# Tbk1 – Serine/threonine-protein kinase TBK1 in Mus musculus [Q9WUN2]

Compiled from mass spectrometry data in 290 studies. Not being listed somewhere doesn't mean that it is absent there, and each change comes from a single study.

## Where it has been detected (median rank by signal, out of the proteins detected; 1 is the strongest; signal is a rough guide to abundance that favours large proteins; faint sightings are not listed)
• reticulocytes [rank 630 of 2500 (1 study)]
• mini-oocytes [rank 1000 of 6000 (1 study)]
• MH22a cells [rank 1100 of 6300 (1 study)]
• NSC-34 cells [rank 1200 of 6300 (1 study)]
• activated CD4+ T cells [rank 1100 of 4600 (2 studies, 900 to 1300)]
• lymph node T cells [rank 1500 of 7000 (1 study)]
• spermatocytes [rank 1500 of 7000 (1 study)]
• E0771 cells [rank 1500 of 6000 (1 study)]
• N9 microglia [rank 1600 of 6300 (1 study)]
• Th2 cells [rank 1900 of 7200 (2 studies, 1600 to 2300)]
• glomeruli [rank 2300 of 9700 (1 study)]
• cortical astrocytes [rank 1900 of 6500 (1 study)]
• glomerular endothelial cells [rank 1500 of 4000 (1 study)]
• bone marrow-derived macrophages [rank 1900 of 6200 (7 studies, 1700 to 2800)]
• Y1 cells [rank 1400 of 3400 (1 study)]
• naive CD4+ T cells [rank 1600 of 4200 (2 studies, 1400 to 1700)]
• Hoxb8-derived neutrophils [rank 1600 of 3900 (1 study)]
• γδT17 cells [rank 2100 of 6100 (1 study)]
• ML-1 cells [rank 2200 of 7000 (1 study)]
• femur [rank 2100 of 6200 (1 study)]
• spleen B cells [rank 2100 of 5900 (2 studies, 1900 to 2200)]
• activated B cells [rank 2400 of 7800 (2 studies)]
• B cells [rank 2100 of 6000 (3 studies, 650 to 2600)]
• Paneth cells (Mus musculus with Salmonella enterica) [rank 1900 of 4600 (1 study)]
• Paneth cells [rank 1900 of 4600 (1 study)]
• IMG microglial cells [rank 2500 of 7700 (2 studies, 2200 to 2700)]
• retina [rank 2400 of 7300 (3 studies, 1400 to 3400)]
• preosteoclasts [rank 2100 of 5600 (1 study)]
• peritoneal exudate cells [rank 2000 of 4700 (1 study)]
• thalamus [rank 2700 of 8800 (1 study)]
• blood progenitor cells [rank 2600 of 8300 (1 study)]
• B16-F10 cells [rank 2500 of 7400 (1 study)]
• forearm bone [rank 2300 of 6400 (1 study)]
• osteoclasts [rank 1700 of 3400 (1 study)]
• spinal cord macrophages [rank 2700 of 8400 (1 study)]
• liver endothelial cells [rank 1900 of 4100 (1 study)]
• alveolar macrophages [rank 1900 of 4000 (1 study)]
• cultured microglia [rank 2600 of 7000 (1 study)]
• MutuDC cells [rank 2500 of 6400 (1 study)]
• blood myeloid cells [rank 2400 of 6000 (1 study)]
• embryonic fibroblasts [rank 2600 of 6500 (15 studies, middle half 2200 to 3400)]
• pelvis [rank 2500 of 6100 (1 study)]
• cerebral cortex [rank 2600 of 6800 (4 studies, 1500 to 4600)]
• bone marrow neutrophils [rank 2100 of 4100 (2 studies, 1800 to 2300)]
• Hoxb8-derived macrophages [rank 2300 of 5100 (2 studies, 2100 to 2600)]
• hematopoietic progenitor cells [rank 2700 of 6600 (1 study)]
• immortalized bone marrow-derived macrophages [rank 2400 of 5100 (3 studies, 2100 to 3300)]
• cytotoxic T cells [rank 2700 of 6600 (5 studies, 2500 to 2900)]
• MIN6 cells [rank 3000 of 8300 (1 study)]
• liver sinusoidal endothelial cells [rank 2700 of 6500 (1 study)]
• kidney glomerulus [rank 3100 of 8800 (1 study)]
• CD4+ T cells [rank 2800 of 7100 (7 studies, 2100 to 3800)]
• Hoxb8 progenitor cells [rank 2300 of 4800 (1 study)]
• podocytes [rank 2500 of 5500 (2 studies, 2200 to 2800)]
• AML cells [rank 2600 of 5600 (1 study)]
• colon epithelial cells [rank 2900 of 6800 (3 studies, 2700 to 3700)]
• natural killer cells [rank 2300 of 4600 (2 studies, 2100 to 2600)]
• jejunum [rank 3100 of 7600 (2 studies, 2500 to 3600)]
• peritoneal mast cells [rank 2400 of 4700 (1 study)]
• Pfa1 cells [rank 2300 of 4100 (1 study)]
• lung neutrophils [rank 2300 of 4000 (2 studies, 2000 to 2500)]
• Hepa 1-6 cells [rank 3200 of 7800 (1 study)]
• fibroblasts [rank 3200 of 7900 (1 study)]
• RAW264.7 cells [rank 2700 of 5500 (2 studies, 2500 to 2900)]
• dentate gyrus [rank 2500 of 4700 (1 study)]
• midbrain [rank 2600 of 5100 (1 study)]
• round spermatids [rank 2900 of 6100 (2 studies, 2700 to 3000)]
• RAW264.7 cells (Mus musculus with Streptococcus suis) [rank 2000 of 2800 (1 study)]
• bone marrow inflammatory monocytes [rank 3000 of 6700 (1 study)]
• spleen [rank 3100 of 7000 (10 studies, middle half 2500 to 3900)]
• peritoneal macrophages [rank 3100 of 6800 (1 study)]
• B16 cells [rank 2800 of 5600 (1 study)]
• NIH-3T3 cells [rank 2800 of 5700 (5 studies, 1900 to 3700)]
• iKras PDAC cells [rank 2700 of 5100 (1 study)]
• pancreatic islets [rank 3500 of 8400 (3 studies, 3400 to 4700)]
• marginal zone B cells [rank 2700 of 4900 (1 study)]
• Neuro-2a cells [rank 3300 of 7200 (2 studies, 2900 to 3600)]
• splenic marginal zone B cells [rank 2700 of 4900 (1 study)]
• J774A.1 cells [rank 3000 of 5900 (1 study)]
• sciatic nerve [rank 3300 of 7000 (3 studies, 3100 to 4300)]
• cardiac outflow tract [rank 3100 of 6200 (1 study)]
• heart left ventricle [rank 2800 of 5000 (1 study)]
• LLC cells [rank 2900 of 5500 (1 study)]
• brain [rank 3200 of 6400 (20 studies, middle half 2500 to 3700)]
• lung fibroblasts [rank 3300 of 7100 (1 study)]
• full-grown oocytes [rank 2600 of 4200 (1 study)]
• spermatogonia [rank 3400 of 7300 (1 study)]
• C2C12 cells [rank 3100 of 6100 (2 studies, 2500 to 3700)]
• splenic red pulp macrophages [rank 3200 of 6400 (1 study)]
• striatum [rank 3200 of 6500 (5 studies, 2500 to 4200)]
• lung tumor [rank 3000 of 5500 (1 study)]
• Ba/F3 cells [rank 2900 of 5300 (2 studies, 2500 to 3400)]
• BV-2 cells [rank 3200 of 6200 (3 studies, 1800 to 3700)]
• small intestine [rank 3300 of 6900 (1 study)]
• Th17 cells [rank 3200 of 6000 (1 study)]
• macrophages [rank 3000 of 5500 (2 studies, 2800 to 3200)]
• thymus [rank 3700 of 8000 (1 study)]
• primary myoblasts [rank 3200 of 6000 (1 study)]
• lung [rank 3400 of 7000 (9 studies, middle half 3000 to 4600)]
• dorsal root ganglion [rank 3900 of 8800 (2 studies, 3700 to 4100)]
• CD8+ T cells [rank 3400 of 6800 (9 studies, middle half 3200 to 3800)]
• subcutaneous adipose tissue [rank 3900 of 8700 (1 study)]
• LM3 cells [rank 3200 of 5800 (1 study)]
• visceral adipose tissue [rank 4000 of 8700 (1 study)]
• hippocampus [rank 3200 of 5500 (18 studies, middle half 2700 to 4100)]
• bone marrow [rank 3800 of 7600 (2 studies, 3700 to 3900)]
• embryonic stem cells [rank 3500 of 6600 (6 studies, 3100 to 4400)]
• kidney tubules [rank 3400 of 6100 (2 studies, 2200 to 4500)]
• anterior presomitic mesoderm [rank 3800 of 7500 (1 study)]
• posterior presomitic mesoderm [rank 3700 of 7400 (1 study)]
• calvaria [rank 3000 of 4600 (1 study)]
• frontal cortex [rank 3300 of 5400 (2 studies, 2900 to 3700)]
• naive CD8+ T cells [rank 3100 of 4700 (2 studies, 2800 to 3300)]
• calvarial osteoblasts [rank 3100 of 4800 (1 study)]
• cardiomyocytes [rank 3400 of 5800 (2 studies, 3100 to 3700)]
• cancer-associated fibroblasts [rank 3300 of 5500 (1 study)]
• heart [rank 3600 of 6200 (4 studies, 1800 to 4900)]
• glomerulus [rank 3900 of 7200 (2 studies, 2700 to 5100)]
• microglia [rank 3800 of 7000 (5 studies, 3300 to 4300)]
• gonadal white adipocytes [rank 4000 of 7600 (1 study)]
• T cells [rank 3900 of 7400 (1 study)]
• BMA3.1A7 cells [rank 3400 of 5500 (1 study)]
• mIMCD3 cells [rank 3400 of 5500 (1 study)]
• somites [rank 4000 of 7500 (1 study)]
• mast cells [rank 3800 of 6600 (1 study)]
• gastruloids [rank 3400 of 5500 (1 study)]
• prefrontal cortex [rank 3600 of 6200 (3 studies, 3400 to 3800)]
• liver [rank 3800 of 6500 (17 studies, middle half 2800 to 4400)]
• pancreas [rank 4000 of 7400 (2 studies, 3700 to 4300)]
• spinal cord neural stem cells [rank 3400 of 5400 (1 study)]
• pericytes [rank 3300 of 5000 (1 study)]
• cortical neurons (Mus musculus with West Nile virus) [rank 3300 of 4800 (1 study)]
• hepatoma cells [rank 4400 of 8600 (1 study)]
• diaphragm [rank 3800 of 6100 (1 study)]
• tenocytes [rank 3800 of 6200 (1 study)]
• brown adipose tissue [rank 4400 of 7900 (1 study)]
• paw skin [rank 4100 of 6900 (2 studies, 3900 to 4300)]
• testis [rank 4400 of 7800 (4 studies, 2600 to 5700)]
• lung adenocarcinoma cells [rank 3700 of 5500 (1 study)]
• forebrain [rank 4300 of 7600 (1 study)]
• cortical neurons [rank 4200 of 6900 (3 studies, 3200 to 4700)]
• muscle stem cells [rank 4100 of 6900 (1 study)]
• ovary [rank 3900 of 5900 (1 study)]
• brain endothelial cells [rank 4000 of 6400 (2 studies, 3600 to 4400)]
• embryo [rank 3800 of 5700 (1 study)]
• primary neurons [rank 4900 of 9200 (1 study)]
• cerebellum [rank 4200 of 6600 (3 studies, 4000 to 4200)]
• pluripotent stem cells [rank 4300 of 7000 (1 study)]
• embryo head [rank 4400 of 7400 (1 study)]
• kidney [rank 4400 of 7100 (6 studies, 2600 to 5300)]
• thoracic aorta [rank 4800 of 7900 (1 study)]
• pancreatic cancer cells [rank 4600 of 7100 (1 study)]
• colon [rank 5100 of 8800 (3 studies, 4700 to 5200)]
• epididymal white adipose tissue [rank 4500 of 6700 (2 studies, 4000 to 5000)]
• intestine [rank 5600 of 8000 (1 study)]
• hippocampal neurons [rank 5600 of 8000 (1 study)]

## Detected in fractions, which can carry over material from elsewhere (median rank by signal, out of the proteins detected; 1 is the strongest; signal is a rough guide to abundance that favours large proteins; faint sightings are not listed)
• hippocampus, cytosol [rank 1700 of 7800 (1 study)]
• hippocampus, synaptosomes [rank 1800 of 8100 (1 study)]
• cerebral cortex, synaptoneurosomes [rank 1800 of 8600 (1 study)]
• cerebral cortex, cytosol [rank 1800 of 8200 (1 study)]
• cerebral cortex, synaptosomes [rank 1900 of 8100 (1 study)]

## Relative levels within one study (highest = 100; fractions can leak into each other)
• glomerular endothelial cells 100, podocytes 33, mesangial cells 29
• cultured microglia 100, BV-2 cells 68, microglia 25
• heart 100, lung 37, brain 32, bone marrow 32, down to large intestine 14
• fractions of neural stem cells: cytosol 100, whole 66, nucleus 29

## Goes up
• mTOR inhibitor (5 days) vs normal E4.5 [single pre-implantation mouse embryos]: 1.7x (n=4)
• DSS colitis day 10 vs healthy [decellularized extracellular matrix of colon from mice]: 1.8x (n=5)
• day 3 vs day 0 of reprogramming, CYLD-deficient [mouse embryonic fibroblasts and early iPSC colonies during reprogramming with Yamanaka factors]: 2x (n=3)
• 48 h of epiblast-like cell induction vs untreated [mouse embryonic stem cells (E14TG2a) differentiated towards epiblast-like cells]: 2.7x (n=4)
• 72 h of epiblast-like cell induction vs untreated [mouse embryonic stem cells (E14TG2a) differentiated towards epiblast-like cells]: 3.4x (n=4)
• day 4 neutrophils vs day 0 progenitors, control cells [neutrophils differentiated from mouse Hoxb8 cells for 4 days vs mouse Hoxb8 cell-derived progenitors, before differentiation]: 1.9x (n=3)
• transfected Kdo2-lipid A (1 ng/mL, 24 h) vs untreated [immortalized bone-marrow-derived macrophages from mice]: 1.9x (n=3)
• Pam3CSK4 priming then transfected Kdo2-lipid A vs untreated [immortalized bone-marrow-derived macrophages from mice]: 1.8x (n=3)
• ethanol vs untreated, in wild-type cells [mouse kidney medullary (KM) cells]: quantified only in WT EtOH (n=3)
• ethanol vs untreated, in Bbs4 knockout cells [mouse kidney medullary (KM) cells]: quantified only in Bbs4 KO EtOH (n=3)
• hepatocyte-specific Atg7 knockout vs control [cytoplasmic fraction of livers from 3-month-old C57BL/6 mice]: 3.1x
• poly(I:C) (10 µg/ml, 24 h) vs untrained [macrophages differentiated in culture from mouse Hoxb8 progenitors with M-CSF]: 1.7x (n=4)
• 4F mini-oocytes (day 21) vs in vivo fully grown oocytes [oocyte-like cells (mini-oocytes) induced in culture from mouse embryonic stem cells vs fully grown oocytes collected from ovaries of mice]: 6.8x (n=3)
• 8F mini-oocytes (day 21) vs in vivo fully grown oocytes [oocyte-like cells (mini-oocytes) induced in culture from mouse embryonic stem cells vs fully grown oocytes collected from ovaries of mice]: 5.1x (n=3)
• beta-cell Vps41 knockout vs floxed control [pancreatic islets of female mice]: 3.9x (n=3)

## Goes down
• wild-type C. rodentium-attached cells (6 dpi) vs uninfected [EpCAM+ colonic epithelial cells sorted from distal colon of C57BL/6 mice]: 2x (n=3)
• CRM12 C. rodentium-attached cells (6 dpi) vs uninfected [EpCAM+ colonic epithelial cells sorted from distal colon of C57BL/6 mice]: 2x (n=3)
• CHIR99021 only (PD0325901 withdrawn) for 3 days vs 2iL [mouse E14Tg2a embryonic stem cells]: quantified only in 2iL control (n=3)
• 6-AN/Cys@ZIF-8 (24 h) vs untreated [mouse Hepa1-6 hepatoma cells]: 1.7x (n=4)
• Foxn1 overexpression vs GFP control, both in hypoxia [cultured mouse keratinocytes co-cultured with dermal fibroblasts]: 1.5x
• p62 T352A knock-in vs p62 wild type, both with hepatocyte Atg7 knockout [cytoplasmic fraction of livers from 3-month-old C57BL/6 mice]: 3.1x
• valinomycin vs vehicle [mouse NIH-3T3 fibroblasts]: quantified only in DMSO control (n=3)
• postnatal day 15 vs day 10 [oocytes isolated from mouse ovaries]: 3.3x (n=6)

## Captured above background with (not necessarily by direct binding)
• TBK1 pull-down vs GFP alone [affinity pull-downs from cultured mouse cells]: 290x (n=8)
• Homer1 intrabody-TurboID vs control TurboID [biotinylated proteins captured from hippocampal CA1 pyramidal neurons of mice]: 6.5x (n=4)
• IL-17 stimulation (15 min) vs post-lysis control [IL-17 receptor complex pull-downs from mouse ST2 cells]: quantified only in IL-17 stimulated (n=5)
• SF-IL-17A stimulation of cells (15 min) vs SF-IL-17A added after lysis [SF-IL-17A tandem affinity pull-downs from mouse ST2 stromal cells]: quantified only in IL-17A stimulated (n=13)
• Anxa1-Cre APEX2 pull-down vs Cre-negative control, Lrrk2 G2019S vehicle [streptavidin pull-downs of APEX2-biotinylated proteins from the substantia nigra pars compacta of adult mice with Anxa1-Cre-targeted dopamine neurons]: 17x (n=3)

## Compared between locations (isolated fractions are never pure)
• kidney vs brain [Mus musculus]: 1.5x lower (n=2)
• liver vs brain [Mus musculus]: 1.5x lower (n=2)
• mesangial cells vs endothelial cells [Mus musculus]: 3.4x lower (n=5)
• nucleus vs whole cell input [mouse neural stem cells]: 2.3x lower (n=4)
• nucleus vs cytosol [mouse neural stem cells]: 3.5x lower (n=4)
• podocytes vs endothelial cells [Mus musculus]: 2.7x lower (n=5)
• exosomes vs parental cell lysate [Mus musculus T-cell blasts]: 3.1x higher (n=3)